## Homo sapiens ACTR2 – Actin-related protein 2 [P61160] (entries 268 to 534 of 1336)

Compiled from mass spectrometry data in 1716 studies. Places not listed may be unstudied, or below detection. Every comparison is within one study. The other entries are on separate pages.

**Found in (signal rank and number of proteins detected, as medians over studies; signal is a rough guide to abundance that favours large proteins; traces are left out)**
* ACHN cells [no. 330 of 3400 (1 study)]
* skeletal muscle myotubes [no. 330 of 3400 (2 studies, 190 to 480)]
* SUP-T1 cells [no. 300 of 2700 (2 studies, 280 to 320)]
* exocrine pancreas parenchyma [no. 280 of 2500 (1 study)]
* WM239A cells [no. 480 of 7200 (1 study)]
* cultured cancer cells [no. 520 of 8300 (1 study)]
* epithelium overlying fibroblastic foci [no. 290 of 2500 (1 study)]
* colon mucosa [no. 350 of 3700 (4 studies, 330 to 400)]
* Panc-1 cells [no. 420 of 5300 (7 studies, 360 to 1500)]
* valve interstitial cells [no. 500 of 7600 (1 study)]
* keratinocytes [no. 370 of 4100 (6 studies, 160 to 580)]
* HT-29 cells [no. 490 of 7100 (6 studies, 320 to 1000)]
* foreskin fibroblasts [no. 320 of 3000 (3 studies, 210 to 490)]
* ovarian clear cell carcinoma cells [no. 460 of 6100 (1 study)]
* intervertebral disc [no. 220 of 1400 (1 study)]
* urinary bladder [no. 320 of 3100 (2 studies, 280 to 370)]
* HFFF-TERT fibroblasts [no. 480 of 6900 (2 studies, 370 to 600)]
* drain fluid [no. 220 of 1500 (1 study)]
* saliva (microbial community with Homo sapiens) [no. 200 of 1100 (1 study)]
* 2-cell embryo [no. 460 of 6100 (1 study)]
* Jurkat cells [no. 440 of 5600 (19 studies, middle half 380 to 700)]
* jejunal enterocytes [no. 460 of 6200 (1 study)]
* ALL-SIL cells [no. 340 of 3300 (1 study)]
* adipose-derived stem cells [no. 330 of 3100 (1 study)]
* HPNE cells [no. 410 of 4900 (1 study)]
* gastric tumor tissue immune cells [no. 240 of 1600 (1 study)]
* upper respiratory tract swabs (Homo sapiens with Severe acute respiratory syndrome coronavirus 2) [no. 210 of 1200 (1 study)]
* infrarenal aorta [no. 290 of 2300 (1 study)]
* SNU-C5 cells [no. 530 of 8000 (1 study)]
* RCC4 cells [no. 470 of 6300 (1 study)]
* BT-20 cells [no. 470 of 6000 (2 studies, 280 to 650)]
* HT-1080 cells [no. 430 of 5000 (5 studies, 270 to 600)]
* podocytes [no. 310 of 2700 (2 studies, 210 to 420)]
* articular chondrocytes [no. 380 of 4000 (2 studies, 260 to 500)]
* pleura [no. 450 of 5500 (1 study)]
* SD-1 cells [no. 460 of 5700 (1 study)]
* dermal microvascular endothelial cells [no. 500 of 6700 (2 studies, 470 to 520)]
* OVCAR-8 cells [no. 470 of 6000 (3 studies, 420 to 1900)]
* white blood cells [no. 280 of 2100 (2 studies, 270 to 290)]
* KBM-7 cells [no. 530 of 7500 (1 study)]
* NCI-H838 cells [no. 340 of 3100 (1 study)]
* iPSC-derived cardiomyocyte differentiation culture [no. 400 of 4400 (1 study)]
* HFFF2 cells [no. 500 of 6700 (1 study)]
* medulloblastoma [no. 540 of 7700 (2 studies, 380 to 700)]
* iPSC-derived neural cells [no. 560 of 8300 (1 study)]
* MOLT-16 cells [no. 360 of 3400 (1 study)]
* glomerulus [no. 250 of 1600 (6 studies, 200 to 390)]
* nasal epithelium ALI culture (Homo sapiens with Severe acute respiratory syndrome coronavirus 2) [no. 400 of 4300 (1 study)]
* LS174T cells [no. 420 of 4700 (2 studies, 390 to 450)]
* coronary artery smooth muscle cells [no. 370 of 3600 (2 studies, 320 to 420)]
* hippocampus [no. 400 of 4100 (4 studies, 180 to 530)]
* nasal epithelium ALI culture [no. 410 of 4300 (1 study)]
* SH-SY5Y cells [no. 520 of 7100 (16 studies, middle half 430 to 580)]
* dermis [no. 310 of 2500 (2 studies, 290 to 330)]
* Purkinje cells [no. 360 of 3400 (1 study)]
* SW620 cells [no. 440 of 5000 (6 studies, 290 to 560)]
* urothelial cells [no. 540 of 7500 (1 study)]
* Ishikawa cells [no. 460 of 5400 (2 studies, 340 to 580)]
* 1321N1 cells [no. 650 of 11000 (1 study)]
* pericytes (Homo sapiens with Human immunodeficiency virus 1 with Severe acute respiratory syndrome coronavirus 2) [no. 510 of 6500 (1 study)]
* CCRF-CEM cells [no. 380 of 3600 (1 study)]
* hTERT-BJ-5ta fibroblasts [no. 300 of 2300 (1 study)]
* brainstem [no. 400 of 4000 (1 study)]
* cortical organoids [no. 440 of 4800 (5 studies, 320 to 700)]
* lung [no. 350 of 3100 (11 studies, middle half 310 to 470)]
* bone marrow [no. 390 of 3800 (2 studies, 240 to 550)]
* mesangial cells [no. 520 of 6800 (1 study)]
* iPSC-derived neurons [no. 520 of 6800 (6 studies, 250 to 680)]
* UMRC-2 cells [no. 310 of 2400 (1 study)]
* HMEC-1 cells [no. 370 of 3300 (1 study)]
* femoral artery [no. 380 of 3600 (1 study)]
* iPSC-derived astrocytes [no. 530 of 6800 (4 studies, 150 to 1000)]
* RPE1 cells [no. 350 of 3000 (6 studies, 120 to 630)]
* sputum [no. 240 of 1400 (4 studies, 160 to 490)]
* JHOC-5 cells [no. 530 of 6900 (2 studies, 470 to 600)]
* MRC-5 cells (Homo sapiens with Simian adenovirus Y25 with Severe acute respiratory syndrome coronavirus 2) [no. 500 of 5900 (1 study)]
* ileum [no. 380 of 3500 (1 study)]
* BT-474 cells [no. 490 of 5800 (4 studies, 320 to 810)]
* imBMEP-A cells [no. 380 of 3500 (1 study)]
* neuroepithelial stem cells [no. 370 of 3200 (1 study)]
* pancreatic stroma [no. 290 of 2000 (1 study)]
* sonicate fluid [no. 340 of 2700 (1 study)]
* uterine fluid [no. 320 of 2400 (1 study)]
* LGG275 astrocytoma cells [no. 470 of 5300 (1 study)]
* pancreatic cancer cells [no. 510 of 6300 (3 studies, 310 to 1700)]
* CD34+ bone marrow cells [no. 420 of 4100 (1 study)]
* cerebral thrombus [no. 150 of 530 (1 study)]
* ACH-3P cells [no. 330 of 2600 (1 study)]
* A-498 cells [no. 480 of 5300 (2 studies, 360 to 590)]
* SK-OV-3 cells [no. 430 of 4400 (4 studies, 380 to 960)]
* pancreatic stellate cells [no. 340 of 2600 (2 studies, 250 to 420)]
* U937 cells [no. 480 of 5400 (6 studies, 340 to 1000)]
* lymphoblastoid cells [no. 400 of 3600 (2 studies, 350 to 440)]
* cultured breast cell line [no. 550 of 6900 (1 study)]
* RD cells [no. 580 of 7700 (2 studies, 370 to 800)]
* fibroblastic foci [no. 300 of 2000 (2 studies)]
* pericytes (Homo sapiens with Severe acute respiratory syndrome coronavirus 2) [no. 540 of 6500 (1 study)]
* endometrial stromal cells [no. 240 of 1300 (1 study)]
* Caco-2 cells [no. 470 of 4900 (6 studies, 340 to 1200)]
* SNU-423 cells [no. 550 of 6600 (1 study)]
* A549 cells [no. 530 of 6100 (32 studies, middle half 420 to 680)]
* jejunal mucosa [no. 540 of 6400 (1 study)]
* meningioma [no. 270 of 1600 (2 studies, 200 to 340)]
* MRC-5 cells [no. 400 of 3500 (3 studies, 220 to 460)]
* colorectal adenoma [no. 490 of 5200 (2 studies, 390 to 580)]
* epidermal keratinocytes [no. 370 of 2900 (3 studies, 290 to 400)]
* hCMEC/D3 cells [no. 500 of 5500 (2 studies, 480 to 520)]
* ES-2 cells [no. 470 of 4800 (1 study)]
* OCI-AML2 cells [no. 490 of 5200 (2 studies, 340 to 640)]
* RS4;11 cells [no. 520 of 5800 (1 study)]
* lens [no. 200 of 880 (2 studies, 97 to 310)]
* HPAF-II cells [no. 420 of 3800 (2 studies, 280 to 560)]
* Flp-In T-REx 293 cells [no. 620 of 8300 (1 study)]
* SK-N-BE(2)-C cells [no. 470 of 4700 (1 study)]
* T24 cells [no. 450 of 4400 (4 studies, 250 to 1000)]
* BT-549 cells [no. 530 of 5900 (4 studies, 280 to 950)]
* SeAx cells [no. 410 of 3500 (1 study)]
* BJ fibroblasts [no. 340 of 2500 (1 study)]
* SET-2 cells [no. 530 of 5900 (1 study)]
* cerebellum [no. 420 of 3700 (5 studies, 400 to 940)]
* placental villi (Homo sapiens with Zika virus) [no. 390 of 3200 (1 study)]
* 293T cells (Homo sapiens with Severe acute respiratory syndrome coronavirus 2) [no. 600 of 7600 (1 study)]
* cytotrophoblast progenitor cells [no. 370 of 2900 (1 study)]
* germinal vesicle oocytes [no. 540 of 6000 (1 study)]
* pluripotent stem cells [no. 520 of 5600 (1 study)]
* U-87 MG cells [no. 500 of 5200 (4 studies, 440 to 790)]
* H4 cells [no. 500 of 5100 (1 study)]
* amygdala [no. 290 of 1700 (1 study)]
* SUM159PT cells [no. 520 of 5600 (6 studies, 370 to 1100)]
* prostate cancer cells [no. 590 of 7100 (3 studies, 490 to 1100)]
* mammary epithelial and breast cancer cell lines [no. 460 of 4300 (1 study)]
* retinal pigment epithelium [no. 590 of 7100 (1 study)]
* epidermis [no. 300 of 1900 (5 studies, 200 to 470)]
* stem cell-derived cardiomyocyte aggregates [no. 440 of 4000 (1 study)]
* colon [no. 460 of 4300 (9 studies, middle half 380 to 520)]
* esophagus [no. 370 of 2800 (6 studies, 190 to 560)]
* mitral valve [no. 390 of 3000 (1 study)]
* frontal lobe [no. 390 of 3000 (1 study)]
* bone marrow stromal stem cells [no. 430 of 3700 (1 study)]
* fibroblasts (Homo sapiens with human cytomegalovirus) [no. 580 of 6600 (1 study)]
* Caco-2 cells (Homo sapiens with Severe acute respiratory syndrome coronavirus 2) [no. 510 of 5100 (4 studies, 370 to 680)]
* U251 cells [no. 530 of 5400 (3 studies, 320 to 630)]
* placental villi [no. 410 of 3200 (1 study)]
* differentiated neurons [no. 410 of 3200 (1 study)]
* pelvis bone marrow [no. 530 of 5500 (1 study)]
* PC-3 and PC-3M cells [no. 370 of 2600 (1 study)]
* NALM-6 cells [no. 650 of 8100 (1 study)]
* A431/CCKBR cells [no. 430 of 3500 (1 study)]
* Panc 10.05 cells [no. 540 of 5500 (1 study)]
* occipital artery [no. 470 of 4200 (1 study)]
* Huh7 cells [no. 590 of 6500 (14 studies, middle half 510 to 700)]
* adrenal gland [no. 580 of 6300 (3 studies, 160 to 760)]
* HPAC cells [no. 360 of 2400 (3 studies, 310 to 650)]
* bone marrow stromal cells [no. 390 of 2800 (2 studies, 160 to 610)]
* lung alveoli [no. 300 of 1700 (1 study)]
* GP2d cells [no. 580 of 6200 (1 study)]
* RKO cells [no. 540 of 5200 (9 studies, middle half 470 to 860)]
* KARPAS-45 cells [no. 430 of 3400 (1 study)]
* HAP1 cells [no. 620 of 7000 (12 studies, middle half 520 to 810)]
* trophectoderm-like cells [no. 690 of 8600 (1 study)]
* Hep3B2.1-7 cells [no. 600 of 6600 (1 study)]
* tumor pericytes [no. 560 of 5600 (1 study)]
* PEER cells [no. 430 of 3400 (1 study)]
* temporal artery [no. 480 of 4200 (1 study)]
* NCH82 cells [no. 380 of 2600 (1 study)]
* enteroids [no. 600 of 6300 (1 study)]
* H9 embryonic stem cells [no. 510 of 4600 (1 study)]
* Capan-2 cells [no. 370 of 2400 (3 studies, 320 to 570)]
* SW48 cells [no. 440 of 3400 (1 study)]
* gingiva [no. 290 of 1400 (1 study)]
* ileal surface epithelium [no. 250 of 1100 (1 study)]
* A549 cells (Homo sapiens with Influenza A virus) [no. 640 of 7100 (4 studies, 260 to 1000)]
* A1847 cells [no. 500 of 4400 (1 study)]
* QBI-293 cells [no. 640 of 7000 (1 study)]
* nasal mucosa [no. 380 of 2400 (2 studies, 340 to 410)]
* EA.hy926 cells [no. 680 of 7900 (2 studies, 600 to 760)]
* olfactory bulb [no. 420 of 3000 (2 studies, 340 to 510)]
* KG-1a cells [no. 600 of 6000 (1 study)]
* PANC-1 and stellate cell co-culture [no. 360 of 2200 (1 study)]
* gastric cancer cell lines [no. 670 of 7500 (1 study)]
* luminal progenitor cells [no. 590 of 5800 (1 study)]
* OE33 cells [no. 520 of 4600 (2 studies, 420 to 630)]
* MO3.13 cells [no. 330 of 1800 (4 studies, 180 to 740)]
* DLD-1 cells [no. 480 of 3800 (9 studies, middle half 380 to 560)]
* HGEK-16 gingival keratinocytes (Homo sapiens with Aggregatibacter actinomycetemcomitans) [no. 450 of 3300 (1 study)]
* DU145 cells [no. 610 of 6200 (2 studies, 380 to 840)]
* mural thrombus [no. 320 of 1700 (1 study)]
* HPDE cells [no. 400 of 2500 (1 study)]
* brain microvascular endothelial cells [no. 550 of 4900 (5 studies, 400 to 570)]
* skin [no. 390 of 2400 (14 studies, middle half 350 to 460)]
* cerebral organoids [no. 580 of 5400 (9 studies, middle half 360 to 760)]
* LN-18 cells [no. 380 of 2300 (1 study)]
* skin tumor [no. 470 of 3500 (2 studies, 270 to 670)]
* Hs 766T cells [no. 390 of 2400 (2 studies, 350 to 430)]
* articular cartilage [no. 490 of 3800 (2 studies, 340 to 630)]
* cancer cell lines [no. 660 of 6900 (2 studies, 600 to 720)]
* granulosa cells [no. 500 of 4000 (4 studies, 440 to 680)]
* A375R cells [no. 600 of 5600 (1 study)]
* medulloblastoma tumor [no. 720 of 8300 (1 study)]
* MIA PaCa-2 cells [no. 570 of 5100 (13 studies, middle half 450 to 910)]
* iPSC-derived cardiomyocytes [no. 540 of 4600 (8 studies, middle half 400 to 670)]
* low-grade serous ovarian cancer cells [no. 470 of 3400 (1 study)]
* P12-ICHIKAWA cells [no. 460 of 3300 (1 study)]
* teratoma [no. 470 of 3400 (1 study)]
* glomeruli [no. 320 of 1600 (3 studies, 300 to 800)]
* astrocytes (Homo sapiens with Severe acute respiratory syndrome coronavirus 2) [no. 600 of 5600 (1 study)]
* HFFF-TERT fibroblasts (Homo sapiens with Human betaherpesvirus 5) [no. 670 of 7000 (2 studies, 670 to 680)]
* iPSC-derived myoblasts [no. 610 of 5700 (1 study)]
* paraganglioma [no. 470 of 3500 (1 study)]
* Hs 578T cells [no. 610 of 5600 (2 studies, 310 to 900)]
* mature scar [no. 300 of 1400 (1 study)]
* colon organoids [no. 470 of 3300 (3 studies, 300 to 800)]
* Huh7 cells (Homo sapiens with Zika virus) [no. 350 of 1800 (1 study)]
* iPSC-derived neuronal cells [no. 710 of 7600 (1 study)]
* HGEK-16 gingival keratinocytes (Homo sapiens with Aggregatibacter aphrophilus with Aggregatibacter actinomycetemcomitans) [no. 470 of 3300 (1 study)]
* triple-negative breast cancer cells [no. 390 of 2300 (1 study)]
* MCF10A cells [no. 480 of 3400 (11 studies, middle half 410 to 560)]
* MCF7 cells [no. 530 of 4200 (37 studies, middle half 410 to 780)]
* SK-N-SH cells (Homo sapiens with Severe acute respiratory syndrome coronavirus 2) [no. 560 of 4600 (1 study)]
* WM-266-4 cells [no. 410 of 2500 (1 study)]
* PSN1 cells [no. 780 of 8900 (1 study)]
* jejunal enteroids [no. 680 of 6700 (1 study)]
* intestinal epithelial cell monolayers [no. 620 of 5500 (1 study)]
* amnion [no. 380 of 2100 (1 study)]
* Huh1 cells [no. 640 of 5900 (2 studies, 410 to 870)]
* abdominal aorta [no. 200 of 600 (1 study)]
* PC-3 cells [no. 640 of 5800 (10 studies, middle half 500 to 710)]
* LN-229 cells [no. 370 of 2000 (2 studies, 360 to 390)]
* trigeminal ganglion [no. 400 of 2300 (1 study)]
* Caki-1 cells [no. 390 of 2200 (3 studies, 250 to 430)]
* NB1 cells [no. 770 of 8300 (2 studies, 500 to 1000)]
* HLE-B3 cells [no. 570 of 4600 (1 study)]
* UT-7 cells [no. 640 of 5900 (1 study)]
* HEL92.1.7 cells [no. 640 of 5800 (1 study)]
* exocrine pancreas [no. 640 of 5800 (2 studies, 620 to 660)]
* induced pluripotent stem cells [no. 710 of 7000 (20 studies, middle half 550 to 980)]
* HPB-ALL cells [no. 480 of 3200 (1 study)]
* A375 cells [no. 640 of 5800 (15 studies, middle half 590 to 830)]
* JJN-3 cells [no. 780 of 8400 (1 study)]
* honeycomb cyst airway [no. 510 of 3500 (1 study)]
* hepatocyte-like cells [no. 490 of 3300 (1 study)]
* MDA-MB-415 cells [no. 540 of 4000 (1 study)]
* A549 cells (Homo sapiens with Influenza B virus) [no. 630 of 5300 (1 study)]
* SK-N-SH cells (Homo sapiens with West Nile virus) [no. 490 of 3200 (1 study)]
* anterior lens capsule [no. 640 of 5500 (1 study)]
* Ewing sarcoma cells [no. 740 of 7300 (1 study)]
* MOLT-4 cells [no. 640 of 5600 (2 studies, 610 to 680)]
* peripheral blood mononuclear cells [no. 670 of 5900 (5 studies, 100 to 1600)]
* MDA-MB-231 cells [no. 560 of 4100 (40 studies, middle half 440 to 700)]
* trophoblast stem cells [no. 630 of 5200 (2 studies, 480 to 770)]
* NT2 cells [no. 680 of 6100 (2 studies, 490 to 870)]
* RMG-1 cells [no. 440 of 2500 (1 study)]
* endometrium [no. 550 of 4000 (1 study)]
* brainstem organoids [no. 480 of 3000 (1 study)]
* craniopharyngioma [no. 520 of 3600 (1 study)]
* CaOV3 cells [no. 620 of 5000 (1 study)]
* IGROV1 cells [no. 630 of 5200 (1 study)]
* UPMD2 cells [no. 500 of 3200 (1 study)]
* MCF7 and T47D cells [no. 760 of 7400 (1 study)]
* kidney cortex [no. 490 of 3100 (3 studies, 320 to 920)]
* NIH:OVCAR-3 cells [no. 620 of 4900 (1 study)]
* HaCaT cells [no. 420 of 2300 (10 studies, middle half 320 to 670)]
* A549 cells (Homo sapiens with Human adenovirus C serotype 5) [no. 660 of 5600 (1 study)]
* astrocytes (Homo sapiens with Human immunodeficiency virus 1 with Severe acute respiratory syndrome coronavirus 2) [no. 660 of 5600 (1 study)]
* 1BR3-hTERT cells [no. 760 of 7400 (1 study)]
* SK-N-SH cells (Homo sapiens with Japanese encephalitis virus) [no. 500 of 3200 (1 study)]
* SK-N-BE(2) cells [no. 720 of 6600 (2 studies, 260 to 1200)]